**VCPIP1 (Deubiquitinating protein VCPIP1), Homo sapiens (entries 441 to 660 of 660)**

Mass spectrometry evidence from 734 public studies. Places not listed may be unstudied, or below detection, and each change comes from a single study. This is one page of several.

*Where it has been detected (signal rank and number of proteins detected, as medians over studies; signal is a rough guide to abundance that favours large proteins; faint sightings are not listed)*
- colon	#3300 of 4800 (3 studies, 2800 to 3500)
- JeKo-1 cells	#3600 of 5500 (1 study)
- EA.hy926 cells	#4300 of 7900 (2 studies, 3900 to 4700)
- EGI-1 cells	#3700 of 5800 (1 study)
- tumor pericytes	#3700 of 5600 (1 study)
- LGG275 astrocytoma cells	#3600 of 5300 (1 study)
- KM12SM cells	#4000 of 6700 (1 study)
- interventricular septum	#3600 of 5400 (1 study)
- HEK293T cells (Homo sapiens with Severe acute respiratory syndrome coronavirus 2)	#3600 of 5200 (1 study)
- choroid plexus organoids	#3900 of 6300 (1 study)
- gastric cancer cell lines	#4300 of 7500 (1 study)
- HEL cells	#3700 of 5500 (1 study)
- Mast97 cells	#4600 of 8700 (1 study)
- A2780 cells	#4300 of 7600 (2 studies, 4200 to 4400)
- colorectal adenoma	#3900 of 6300 (2 studies, 3600 to 4300)
- liver sinusoidal endothelial cells	#4100 of 6800 (1 study)
- Calu-3 cells (Homo sapiens with Severe acute respiratory syndrome coronavirus 2)	#4300 of 7400 (3 studies, 2800 to 4900)
- HCT-15 cells	#3900 of 5900 (2 studies, 3700 to 4000)
- NCI-H1975 cells	#4500 of 7900 (1 study)
- T-REx-293 cells	#4800 of 8900 (1 study)
- Flp-In 293 cells	#4400 of 7700 (1 study)
- left atrium	#3700 of 5300 (1 study)
- BLM cells	#4500 of 7700 (1 study)
- A375R cells	#3800 of 5600 (1 study)
- valve interstitial cells	#4400 of 7600 (1 study)
- granulosa cells	#3900 of 5700 (1 study)
- enteroids	#4100 of 6300 (1 study)
- RCC4 cells	#4200 of 6300 (1 study)
- Flp-In T-REx 293 cells	#4800 of 8300 (1 study)
- QBI-293 cells	#4400 of 7000 (1 study)
- neural progenitor cells	#4500 of 7300 (3 studies, 3700 to 4800)
- midbrain organoids	#4200 of 6300 (1 study)
- pancreas	#4200 of 6200 (3 studies, 1800 to 4300)
- thoracic aorta	#4400 of 6800 (1 study)
- iPSC-derived midbrain dopaminergic neurons	#4500 of 6800 (2 studies)
- proximal tubular epithelial cells	#4400 of 6400 (1 study)
- KM12C cells	#4600 of 6800 (1 study)
- Caco-2 cells (Homo sapiens with Severe acute respiratory syndrome coronavirus 2)	#4900 of 7400 (1 study)
- 293T cells	#5000 of 7600 (1 study)
- 293T cells (Homo sapiens with Severe acute respiratory syndrome coronavirus 2)	#5100 of 7600 (1 study)
- Huh7 cells (Homo sapiens with Severe acute respiratory syndrome coronavirus 2)	#5200 of 7600 (1 study)
- HEK293 Flp-In cells	#5800 of 8400 (1 study)

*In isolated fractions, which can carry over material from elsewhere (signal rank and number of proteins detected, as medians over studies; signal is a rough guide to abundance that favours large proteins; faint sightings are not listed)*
- angular gyrus, sarkosyl-insoluble fraction	#300 of 7500 (1 study)
- Jurkat cells, extracellular vesicles	#410 of 3600 (1 study)
- fibroblasts, cytosol (Homo sapiens with Murine respirovirus)	#530 of 5900 (1 study)
- fibroblasts, cytosol	#540 of 6100 (1 study)
- brain, sarkosyl-insoluble fraction	#520 of 2500 (1 study)
- H1299 cells, nuclear inclusions	#930 of 3300 (1 study)
- fibroblasts, nucleus (Homo sapiens with Murine respirovirus)	#1700 of 6600 (1 study)
- cerebral cortex, synaptoneurosomes	#1500 of 5400 (1 study)
- fibroblasts, nucleus	#1700 of 6600 (1 study)
- fibroblasts, organelles (Homo sapiens with Murine respirovirus)	#1800 of 6700 (1 study)
- fibroblasts, organelles	#1900 of 6700 (1 study)

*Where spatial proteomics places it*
- cytosol	U2OS cells, HEK293 cells, A549 cells

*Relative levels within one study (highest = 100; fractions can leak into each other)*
- BT-549 cells 100, HCC1569 cells 72, HCC1937 cells 69, HCC1954 cells 64, down to HCC70 cells 52
- HCC2157 cells 100, BT-549 cells 94, HCC1599 cells 84, SUM185PE cells 72, down to MDA-MB-468 cells 46
- RKO cells 100, induced pluripotent stem cells 51, HT-29 cells 49
- MOLM-13 cells 100, OCI-AML2 cells 88, KG-1 cells 88, MM1 cells 82, down to SD-1 cells 28
- CAL-33 cells 100, SK-N-AS cells 64, Jurkat cells 52, HEK293T cells 37
- HuH-1 cells 100, PH5CH hepatocytes 96, Huh7 cells 88, HLE cells 77, down to HuH-6 cells 39
- Panc 10.05 cells 100, HPAC cells 86, SW1990 cells 74, AsPC-1 cells 41, down to MIA PaCa-2 cells 36
- PH5CM-LTb1 cells 100, PH5CH-LTm cells 93, HuH-1 cells 78, PH5CH cells 75, down to Huh-6 cells 30
- fractions of neural stem cells: cytosol 100, whole 87, nucleus 21
- fractions of HEK293T cells: whole 100, microsomes 66, SEC61b-positive ER membrane vesicles 43

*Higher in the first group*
- human A1847 ovarian cancer cells | dBET6-resistant vs parental | 1.8× (n=4)
- human A549 cells | NS1 G184R vs NS1 G184 virus (F103/M106 background) | 1.6× (n=6)
- human acute myeloid leukaemia cells | TGS1 knockdown vs control shRNA | 2.3× (n=3)
- human bone marrow reticulocytes vs human circulating reticulocytes isolated from peripheral blood | bone marrow (immature) reticulocytes vs circulating reticulocytes | 2× (n=4)
- human BT-549 breast cancer cells vs human MCF-10A breast epithelial cells | BT-549 triple-negative breast cancer cells vs non-tumorigenic MCF-10A cells | 7.1× (n=9)
- human Calu-3 cells | SARS-CoV-2 infection (24 h) vs mock | 1.4× (n=3)
- human cerebral organoids derived from stem cells | day 70 vs day 0 of differentiation | 1.3× (n=4)
- human cerebral organoids derived from stem cells | day 120 vs day 0 of differentiation | 1.4× (n=4)
- colon tissue from colorectal cancer patients | colorectal cancer tumor vs adjacent normal tissue | 1.7× (n=45)
- colorectal cancer patient-derived organoid cells expanded in culture | interferon gamma (600 ng/ml, 48 h) vs DMSO vehicle control | 1.4× (n=3)
- 10-week cortical organoids differentiated from human induced pluripotent stem cells vs human induced pluripotent stem cells (UCLiOO017-A-1 line) | cortical organoids (IDMA medium) vs undifferentiated iPSCs | 1.9× (n=3)
- human neural stem cells differentiated in culture for 14 days vs human neural stem cells in culture | 14 days of differentiation (PBS) vs undifferentiated | 1.6× (n=3)
- FACS-sorted erythroid cells from in vitro differentiation of human CD34+ hematopoietic stem and progenitor cells | orthochromatic stage vs polychromatophilic stage | 1.6× (n=4)
- human HFFF-TERT telomerase-immortalised foreskin fibroblasts | MVA infection with cytosine arabinoside (18 h) vs mock-infected | 1.3× (n=2)
- human HT-1080 fibrosarcoma cells | miR-940 overexpression vs control pre-miR transfection | 1.8× (n=4)
- human HT-29 colorectal adenocarcinoma cells | 25 µM mitragynine (24 h) vs DMSO vehicle | 1.9× (n=5)
- human HT-29 colorectal adenocarcinoma cells | 50 µM mitragynine (24 h) vs DMSO vehicle | 1.5× (n=5)
- human imBMEP-A immortalized bone marrow erythroid progenitor cells | day 7 vs day 0 of differentiation | 3.6× (n=8)
- human hiPSC-derived Ngn2-induced neurons vs human hiPSCs | Ngn2-induced neurons (18 days) vs hiPSCs | 2.9× (n=2)
- human iPSC-derived NGN2-induced glial-free excitatory neurons (igNeurons) differentiated from iPSCs | 9 days of differentiation vs undifferentiated iPSCs | 1.9× (n=3)
- human iPSC-derived NGN2-induced glial-free excitatory neurons (igNeurons) differentiated from iPSCs | day 40 neurons vs undifferentiated iPSCs | 2.7× (n=3)
- human iPSC-derived cells carrying doxycycline-inducible NGN2, cultured feeder-free | day 14 of neuronal induction vs undifferentiated iPSCs | 1.6× (n=3)
- human iPSC-derived cardiomyocytes | day 60 vs day 5 of maturation, wild type | 2.5× (n=3)
- human iPSC-derived cardiomyocytes | day 60 vs day 5 of maturation, cTnC D65A mutant | 3.7× (n=3)
- human KOLF2.1J iPSCs differentiated into neurons in culture | day 10 of neuronal differentiation vs undifferentiated iPSCs | 1.7× (n=5)
- human KOLF2.1J iPSCs differentiated into neurons in culture | day 14 of neuronal differentiation vs undifferentiated iPSCs | 1.9× (n=5)
- human KOLF2.1J iPSCs differentiated into neurons in culture | day 21 of neuronal differentiation vs undifferentiated iPSCs | 2× (n=5)
- human KOLF2.1J iPSCs differentiated into neurons in culture | day 28 of neuronal differentiation vs undifferentiated iPSCs | 2× (n=5)
- liver tissue from patients with hepatocellular carcinoma | hepatocellular carcinoma tumor vs adjacent non-tumor tissue | 2.7× (n=124)
- immune cell-depleted cell pellets (tumor, hepatocyte and stromal cells) from liver tissue of patients with hepatocellular carcinoma | hepatocellular carcinoma tumor vs adjacent non-tumorous liver | 2.2× (n=29)
- human MDA-MB-231 triple-negative breast cancer cells | radioresistant vs parental (radiosensitive) | 1.6× (n=3)
- human MDA-MB-435 cells | CPYPP (10 µM, 24 h) vs untreated | 1.7× (n=2)
- human NCI-H1944 lung adenocarcinoma cells | IFN-γ (48 h) vs no IFN-γ, both with negative control siRNA | 1.4× (n=3)
- human NCI-H1944 lung adenocarcinoma cells | IFN-γ (48 h) vs no IFN-γ, both with PTP4A1 siRNA | 1.4× (n=3)
- human PANC-1 pancreatic carcinoma cells | vvDD-IL15 vaccinia virus infection vs mock | 1.5× (n=4)
- human PANC-1 pancreatic carcinoma cells | vvDD-IL2 vaccinia virus infection vs mock | 1.5× (n=4)
- human SK-N-BE2 neuroblastoma cells | VZV infection (48 h) vs uninfected | 1.7× (n=12)

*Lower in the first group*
- primary B cells isolated from human peripheral blood and cultured | EBV infection (2 days) vs uninfected | 1.3× (n=3)
- primary B cells isolated from human peripheral blood and cultured | EBV infection (4 days) vs uninfected | 1.5× (n=3)
- primary B cells isolated from human peripheral blood and cultured | EBV infection (7 days) vs uninfected | 1.5× (n=3)
- primary B cells isolated from human peripheral blood and cultured | EBV infection (14 days) vs uninfected | 1.4× (n=3)
- primary B cells isolated from human peripheral blood and cultured | EBV infection (28 days) vs uninfected | 1.5× (n=3)
- human EW-3 Ewing sarcoma cells with doxycycline-inducible EWSR1-ERG shRNA | doxycycline-induced EWSR1-ERG knockdown vs untreated | 2.2× (n=3)
- human HEK293T cells | cysteine-free medium vs complete medium (24 h) | 1.7× (n=4)
- human HEK293T cells | MG132 vs DMSO in cysteine-free medium | 1.8× (n=4)
- human induced pluripotent stem cells 201B7 vs human dermal fibroblasts HDF1388 in culture | iPSC 201B7 vs parental dermal fibroblasts | 1.7× (n=3)
- human Ff-I01 iPSCs differentiated into hepatocyte-like cells in 2D culture | day 4 of differentiation vs day 0 iPSCs | 1.5× (n=2)
- human Ff-I01 iPSCs differentiated into hepatocyte-like cells in 2D culture | day 7 of differentiation vs day 0 iPSCs | 1.6× (n=3)
- human Ff-I01 iPSCs differentiated into hepatocyte-like cells in 2D culture | day 9 of differentiation vs day 0 iPSCs | 1.4× (n=3)
- human Ff-I01 iPSCs differentiated into hepatocyte-like cells in 2D culture | day 11 of differentiation vs day 0 iPSCs | 1.4× (n=3); this study has 2 more such comparisons
- NP-40-soluble proteins of human K562 cells | heat shock (1 h recovery) vs mock shock | 1.3× (n=3)
- human LNCaP prostate cancer cells vs human RWPE-1 benign prostate epithelial cells | LNCaP prostate cancer cells vs benign RWPE-1 cells, both in MEM | 1.9× (n=3)
- human MDA-MB-231 breast cancer cells | actinomycin D (18 h) vs untreated | 1.9× (n=5)
- human PaTu-8902 pancreatic cancer cells | 500 nM brequinar (7 days) vs DMSO | 1.3× (n=3)

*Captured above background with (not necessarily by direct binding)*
- streptavidin pull-downs of biotinylated proteins from human AD-293 cells transiently expressing BirA* fusions, grown with biotin | BirA*-TLK2 pull-down vs BirA* alone | 2.5× (n=9)
- anti-HA pull-downs of lysate from human BT549 breast cancer cells | HA-Ub-PA probe pull-down vs no-probe control | 29× (n=2)
- anti-HA pull-downs of lysate from human BT549 breast cancer cells | HA-Ub-VME probe pull-down vs no-probe control | quantified only in HA-Ub-VME probe (n=2)
- streptavidin pull-downs of biotinylated proteins from cultured human epithelial cells expressing BioID2 constructs | BioID2-CRBN pull-down vs control | 3.4× (n=5)
- streptavidin pull-downs from human HCT116 cells expressing TurboID-MCL1 vs streptavidin pull-downs from human HCT116 cells expressing TurboID-GFP | TurboID-MCL1 pull-down vs TurboID-GFP alone | quantified only in MCL1 bait (n=3)
- streptavidin pull-downs of biotinylated proteins from human HEK293 Flp-In T-REx cells carrying BirA*-FLAG-HDLBP | BirA*-FLAG-HDLBP induced (doxycycline) vs uninduced, both with biotin | quantified only in HDLBP BioID (n=2)
- streptavidin pull-downs of biotinylated proteins from human HEK293 cells expressing BioID2 fusions | nsp1-BioID2 pull-down vs BioID2-HA control pull-down | quantified only in nsp1-BioID2 (n=2)
- streptavidin pull-downs of biotinylated proteins from human HEK293 Flp-In T-REx cells | BioID2-RPA3 pull-down vs parental cells without bait, untreated | quantified only in RPA3 untreated (n=3)
- Strep affinity pull-downs from human HEK293T cells | TwinStrep-AMPK alpha1 pull-down vs vector control pull-down | 9.7× (n=3)
- streptavidin pull-downs from human HEK293T cells transiently expressing BirA* fusion proteins | HDAC1-BirA* pull-down vs BirA*-NLS | 3.2× (n=3)
- streptavidin pull-downs from human HEK293T cells transiently expressing BirA* fusion proteins | BirA*-CoREST1 pull-down vs BirA*-NLS | 2.4× (n=3)
- anti-GFP pull-downs from human HEK293T cells transiently expressing GFP-fusion proteins | GFP-TRIB3 pull-down vs GFP alone | quantified only in TRIB3 WT (n=3)
- anti-GFP pull-downs from human HEK293T cells transiently expressing GFP-fusion proteins | GFP-TRIB3 N-terminal deletion pull-down vs GFP alone | quantified only in TRIB3 dN (n=3)
- BioID streptavidin pull-downs from human HEK293T cells | TRMT112-BirA* pull-down vs BirA* alone | 2.7× (n=5)
- BioID1 streptavidin pull-downs from human HEK293T cells | BioID1-LRRK2 pull-down vs BioID1 tag alone | 2.8× (n=8)
- BioID2 streptavidin pull-downs from human HEK293T cells | BioID2-LRRK2 pull-down vs BioID2 tag alone | 17× (n=9)
- miniTurbo streptavidin pull-downs from human HEK293T cells | miniTurbo-LRRK2 pull-down vs miniTurbo tag alone | 4.5× (n=8)
- anti-FLAG pull-downs from human HEK293T cells | FLAG-USP19 pull-down vs FLAG-MXRA8 pull-down | 3.6× (n=4)
- anti-HA pull-downs from human Huh7.5 hepatoma cells | HA-tagged VCP pull-down vs empty-vector control pull-down, mock-infected | quantified only in VCP mock (n=5)
- RNA-binding protein pull-downs from human Jurkat T cells co-incubated with EVs from RBE cells | EV RNA-tagged pull-down vs control, 1 h co-incubation | 2.1× (n=3)
- streptavidin BioID pull-downs from human LX-2 hepatic stellate cells | BirA-YAP pull-down vs BirA empty | 2.9× (n=3)
- streptavidin BioID pull-downs from human LX-2 hepatic stellate cells | BirA-TAZ pull-down vs BirA empty | 5.8× (n=3)
- streptavidin pull-downs from human NB4 promyelocytic leukemia cells differentiated with ATRA for 7 days | BirA-KINDLIN3 vs wild type, both with biotin | quantified only in BirA-KINDLIN3 + biotin (n=3)
- streptavidin pull-downs of biotinylated proteins from human RKO cells expressing TurboID-TRIM52 vs streptavidin pull-downs of biotinylated proteins from human RKO cells expressing TurboID-EGFP | TurboID-TRIM52 pull-down vs TurboID-EGFP pull-down, both untreated | 3.5× (n=3)

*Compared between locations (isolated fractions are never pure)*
- Homo sapiens CD4+ T cells | nucleus vs cytosol, resting cells | 3.8× lower (n=3)
- Homo sapiens CD4+ T cells | membrane/organelle fraction vs cytosol, resting cells | 2.4× lower (n=3)
- Homo sapiens | fibroblasts vs iPSCs | 1.5× higher (n=3)
- human HEK293T cells expressing cleavable epitope-tagged REEP5 | microsomes vs cell lysate | 1.4× lower (n=3)
- human HEK293T cells expressing cleavable epitope-tagged SEC61b | microsomes vs cell lysate | 1.6× lower (n=3)
- Homo sapiens | HepG2 cells vs PH5CH hepatocytes | 2.1× lower (n=3)
- Homo sapiens iPSC-derived cortical neurons | neurites vs somata, wild-type ZNF804A | 1.8× higher (n=5)
- human neural stem cells | nucleus vs whole cell input | 3.5× lower (n=4)
- human neural stem cells | nucleus vs cytosol | 4.2× lower (n=4)
- Homo sapiens | PC3 vs 22RV1 cells, both vehicle controls in full medium | 3.4× higher (n=2)
- Homo sapiens | RKO cells vs iPSCs | 1.9× higher (n=3)

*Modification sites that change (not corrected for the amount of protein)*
- S1049 phosphorylation (Q96JH7): human BL-2 Burkitt lymphoma cells | 30 min anti-IgM stimulation vs unstimulated, both with DMSO solvent | 1.4× higher (n=2)
- S1132 phosphorylation (Q96JH7): human PANC-1 pancreatic carcinoma cells | vvDD-IL2 vaccinia virus infection vs mock | 1.6× higher (n=4)
- S1207 phosphorylation (Q96JH7): human PANC-1 pancreatic carcinoma cells | vvDD-IL2 vaccinia virus infection vs mock | 1.4× higher (n=4)
- S46 phosphorylation (Q96JH7): human BL-2 Burkitt lymphoma cells | 30 min anti-IgM stimulation vs unstimulated, both with DMSO solvent | 1.5× higher (n=2)
- S747 phosphorylation (Q96JH7): human BL-2 Burkitt lymphoma cells | 30 min anti-IgM stimulation vs unstimulated, both with DMSO solvent | 1.8× lower (n=2)
- S747 phosphorylation (Q96JH7): human NCI-H358 lung cancer cells | MRTX1257 (24 h) vs DMSO | 2.3× higher (n=4)
- S747 phosphorylation (Q96JH7): human Jurkat T cells | activation for 6 h vs unstimulated | 1.6× lower (n=3)
- S747 phosphorylation (Q96JH7): human OE19 oesophageal adenocarcinoma cells | lapatinib (24 h) vs DMSO | 3.2× lower (n=3)
- S747 phosphorylation (Q96JH7): human OVCAR5 ovarian cancer cells | cisplatin for 24 h vs untreated, V5 control cells | quantified only in V5 cisplatin 24h (n=4)
- S747 phosphorylation (Q96JH7): human RPE1 epithelial cells | DYRK1B-SFB overexpression (doxycycline, 36 h) vs DYRK1B control line | 3.1× higher (n=2)
- S747 phosphorylation (Q96JH7): differentiated human SGBS adipocytes at day 12 | 2 µM rosiglitazone vs solvent control | quantified only in rosiglitazone (n=4)
- S747 phosphorylation (Q96JH7): differentiated human SGBS adipocytes at day 12 vs human SGBS preadipocytes | differentiated adipocytes (solvent) vs preadipocytes | quantified only in preadipocytes (n=4)
- S747 phosphorylation (Q96JH7): human skin-derived mast cells cultured from skin | SCF (8 min) vs untreated | 1.9× lower (n=3)
- S747 phosphorylation (Q96JH7): human skin-derived mast cells cultured from skin | SCF (30 min) vs untreated | 2.3× lower (n=3)
- S747 phosphorylation (Q96JH7): human skin-derived mast cells cultured from foreskin tissue | SCF (8 min) vs untreated | 1.9× lower (n=3)
- S747 phosphorylation (Q96JH7): human skin-derived mast cells cultured from foreskin tissue | SCF (30 min) vs untreated | 2.3× lower (n=3)
- S757 phosphorylation (Q96JH7): human BL-2 Burkitt lymphoma cells | 30 min anti-IgM stimulation vs unstimulated, both with DMSO solvent | 1.5× lower (n=2)
- S757 phosphorylation (Q96JH7): human cardiac myocytes (HCM) in culture | 10% serum (10 min) vs untreated | 9.2× higher (n=4)
- S757 phosphorylation (Q96JH7): human MIA PaCa-2 cells | 10% serum (10 min) vs untreated | 2.4× lower (n=4)
- S757 phosphorylation (Q96JH7): human OVCAR5 ovarian cancer cells | cisplatin for 24 h vs untreated, V5-CT45 cells | 2.8× higher (n=4)
- S757 phosphorylation (Q96JH7): human PANC-1 pancreatic carcinoma cells | vvDD-IL2 vaccinia virus infection vs mock | 1.4× higher (n=4)
- S757 phosphorylation (Q96JH7): human retinal pigment epithelial cells | USP7 inhibitor (2 h) vs untreated | 1.4× higher (n=3)
- S757 phosphorylation (Q96JH7): human retinal pigment epithelial cells | USP7 inhibitor (4 h) vs untreated | 1.6× higher (n=2)
- S757 phosphorylation (Q96JH7): human skin-derived mast cells cultured from skin | SCF (30 min) vs untreated | 2.7× higher (n=3)
- S757 phosphorylation (Q96JH7): human skin-derived mast cells cultured from foreskin tissue | SCF (30 min) vs untreated | 2.7× higher (n=3)
- S768 phosphorylation (Q96JH7): human OVCAR5 ovarian cancer cells | cisplatin for 24 h vs untreated, V5 control cells | 1.5× lower (n=4)
- S768 phosphorylation (Q96JH7): human OVCAR5 ovarian cancer cells | cisplatin for 24 h vs untreated, V5-CT45 cells | 2.9× lower (n=4)
- S768 phosphorylation (Q96JH7): human RC-K8 lymphoma cell clones | ZNF217 knockout vs wild type | 1.8× higher (n=4)
- S768 phosphorylation (Q96JH7): human retinal pigment epithelial cells | USP7 inhibitor (2 h) vs untreated | 1.7× lower (n=3)
- S768 phosphorylation (Q96JH7): human retinal pigment epithelial cells | USP7 inhibitor (4 h) vs untreated | 1.6× lower (n=2)
- S768 phosphorylation (Q96JH7): human retinal pigment epithelial cells | okadaic acid vs untreated | 2× lower (n=3)
- S768 phosphorylation (Q96JH7): human skin-derived mast cells cultured from skin | SCF (30 min) vs untreated | 1.8× lower (n=3)
- S768 phosphorylation (Q96JH7): human skin-derived mast cells cultured from foreskin tissue | SCF (30 min) vs untreated | 1.8× lower (n=3)
- S994 phosphorylation (Q96JH7): human BL-2 Burkitt lymphoma cells | 30 min anti-IgM stimulation vs unstimulated, both with DMSO solvent | 1.7× lower (n=2)
- S994 phosphorylation (Q96JH7): human HaCaT cells | 10% serum (10 min) vs untreated | 22× lower (n=4)
- S994 phosphorylation (Q96JH7): human Jurkat T cells | activation for 18 h vs unstimulated | 1.8× lower (n=3)
- S994 phosphorylation (Q96JH7): human ML-1 cells | 10% serum (10 min) vs untreated | 23× lower (n=4)
- S994 phosphorylation (Q96JH7): human PANC-1 pancreatic carcinoma cells | vvDD-IL2 vaccinia virus infection vs mock | 1.5× higher (n=4)
- S994 phosphorylation (Q96JH7): differentiated human SGBS adipocytes at day 12 | 2 µM rosiglitazone vs solvent control | 1.5× lower (n=4)
- S994 phosphorylation (Q96JH7): differentiated human SGBS adipocytes at day 12 vs human SGBS preadipocytes | differentiated adipocytes (solvent) vs preadipocytes | 2× higher (n=4)
- S994 and/or S997 phosphorylation (Q96JH7): human OVCAR5 ovarian cancer cells | cisplatin for 24 h vs untreated, V5 control cells | 3.2× higher (n=4)
- S994 and/or S997 phosphorylation (Q96JH7): human OVCAR5 ovarian cancer cells | cisplatin for 24 h vs untreated, V5-CT45 cells | 4.8× higher (n=4)
- S997 phosphorylation (Q96JH7): human foreskin fibroblast HFF-1 cells | monkeypox virus infection (24 h) vs mock | 1.7× lower (n=5)
- S997 phosphorylation (Q96JH7): differentiated human SGBS adipocytes at day 12 vs human SGBS preadipocytes | differentiated adipocytes (solvent) vs preadipocytes | 2.5× higher (n=4)
- S997 phosphorylation (Q96JH7): human skin-derived mast cells cultured from skin | SCF (30 min) vs untreated | 2.7× lower (n=3)
- S997 phosphorylation (Q96JH7): human skin-derived mast cells cultured from foreskin tissue | SCF (30 min) vs untreated | 2.7× lower (n=3)
- S998 phosphorylation (Q96JH7): human BL-2 Burkitt lymphoma cells | 30 min anti-IgM stimulation vs unstimulated, both with DMSO solvent | 1.6× lower (n=2)
- S998 phosphorylation (Q96JH7): human OVCAR5 ovarian cancer cells | cisplatin for 24 h vs untreated, V5-CT45 cells | 5.5× higher (n=4)
- S998 phosphorylation (Q96JH7): human PANC-1 pancreatic carcinoma cells | vvDD-IL2 vaccinia virus infection vs mock | 1.4× higher (n=4)
- S998 phosphorylation (Q96JH7): human RPE1 epithelial cells | DYRK1B-SFB overexpression (doxycycline, 36 h) vs DYRK1B control line | 1.5× higher (n=2)
- S998 phosphorylation (Q96JH7): differentiated human SGBS adipocytes at day 12 vs human SGBS preadipocytes | differentiated adipocytes (solvent) vs preadipocytes | 3.1× higher (n=4)
- T23 phosphorylation (Q96JH7): human BT-474 cells | 10% serum (10 min) vs untreated | 14× lower (n=4)
- T745 phosphorylation (Q96JH7): human NCI-H358 lung cancer cells | MRTX1257 (24 h) vs DMSO | 1.4× higher (n=4)
- T761 phosphorylation (Q96JH7): human BL-2 Burkitt lymphoma cells | 30 min anti-IgM stimulation vs unstimulated, both with DMSO solvent | 1.5× lower (n=2)
- T761 phosphorylation (Q96JH7): FACS-sorted erythroid cells from in vitro differentiation of human CD34+ hematopoietic stem and progenitor cells | orthochromatic stage vs polychromatophilic stage | 2.2× lower (n=4)
- T761 phosphorylation (Q96JH7): human NCI-H358 lung cancer cells | MRTX1257 (24 h) vs DMSO | 2× lower (n=4)
- T761 phosphorylation (Q96JH7): human HEK293 cells | 14H SGK inhibitor vs DMSO, both with IGF1 | 1.3× lower (n=3)
- T761 phosphorylation (Q96JH7): human MIA PaCa-2 pancreatic cancer cells | MRTX1257 (24 h) vs DMSO | 2.3× lower (n=4)
- T761 phosphorylation (Q96JH7): human OVCAR5 ovarian cancer cells | cisplatin for 24 h vs untreated, V5-CT45 cells | 2.5× higher (n=4)
- T761 phosphorylation (Q96JH7): human OVCAR-8 ovarian cancer cells | brigatinib (2.5 µM, 24 h) vs untreated | 1.5× higher (n=3)
- T761 phosphorylation (Q96JH7): human pluripotent stem cells differentiating into cerebral organoids | 4 days vs 0 min of differentiation | 1.6× lower (n=4)
- T761 phosphorylation (Q96JH7): human pluripotent stem cells differentiating into cerebral organoids | 8 days vs 0 min of differentiation | 1.7× lower (n=4)
- T761 phosphorylation (Q96JH7): human U251 glioblastoma cells | 10 µM ALGERNON (72 h) vs untreated | 1.5× higher (n=4)
- T770 phosphorylation (Q96JH7): washed blood platelets from healthy adult volunteers | CRP-XL (10 µg/ml, 5 min) vs resting | 1.7× lower (n=5)
- T770 phosphorylation (Q96JH7): human retinal pigment epithelial cells | USP7 inhibitor (2 h) vs untreated | 1.8× lower (n=3)
- T770 phosphorylation (Q96JH7): human retinal pigment epithelial cells | USP7 inhibitor (4 h) vs untreated | 1.5× lower (n=2)
- T770 phosphorylation (Q96JH7): human retinal pigment epithelial cells | okadaic acid vs untreated | 1.9× lower (n=3)